== RPS4X – 40S ribosomal protein S4, Canis lupus ==

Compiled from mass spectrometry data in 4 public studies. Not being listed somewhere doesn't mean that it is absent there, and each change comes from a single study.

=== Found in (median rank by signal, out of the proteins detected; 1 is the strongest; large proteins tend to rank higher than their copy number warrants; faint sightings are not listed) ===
• endothelial colony-forming cells | no. 91 of 7200 (1 study)
• mammary tumor | no. 390 of 2000 (1 study)

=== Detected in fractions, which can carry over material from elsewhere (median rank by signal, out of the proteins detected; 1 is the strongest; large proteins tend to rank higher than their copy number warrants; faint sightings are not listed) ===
• dog uterine stromal cells, extracellular vesicles | no. 40 of 2200 (1 study)
• jejunum, mucus | no. 280 of 3500 (1 study)
• duodenum, mucus | no. 300 of 3300 (1 study)
• ileum, mucus | no. 300 of 3100 (1 study)
• cecum, mucus | no. 310 of 2700 (1 study)
• distal colon, mucus | no. 380 of 3600 (1 study)
• proximal colon, mucus | no. 430 of 3200 (1 study)